== STAR – Steroidogenic acute regulatory protein, mitochondrial in Homo sapiens ==

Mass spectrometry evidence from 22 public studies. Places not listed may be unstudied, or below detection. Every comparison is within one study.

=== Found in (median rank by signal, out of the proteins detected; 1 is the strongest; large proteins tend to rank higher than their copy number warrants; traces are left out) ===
• granulosa cells; #360 of 4000 (4 studies, 290 to 440)
• adrenal gland; #840 of 6300 (3 studies, 730 to 1000)
• adrenal medulla; #710 of 2400 (1 study)
• HEL cells; #1400 of 5500 (1 study)
• HL-60 cells; #2100 of 3800 (1 study)
• pheochromocytoma cells; #2300 of 3600 (1 study)
• testis; #3700 of 5700 (1 study)
• K562 cells; #4200 of 6900 (8 studies, middle half 3400 to 4400)
• Ewing sarcoma xenograft tumors (Homo sapiens with Mus musculus); #3900 of 5600 (1 study)

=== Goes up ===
• adrenocortical tumour vs normal adrenal tissue, in adrenal gland tissue from children: 2.1x (n=32)
• 3 µM Compound X (18 h) vs DMSO vehicle, in primary human intrahepatic cholangiocytes grown in culture: 2.2x (n=3)

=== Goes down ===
• TM9SF2 knockdown vs non-targeting shRNA control, in human H460 lung cancer cells: 1.6x (n=3)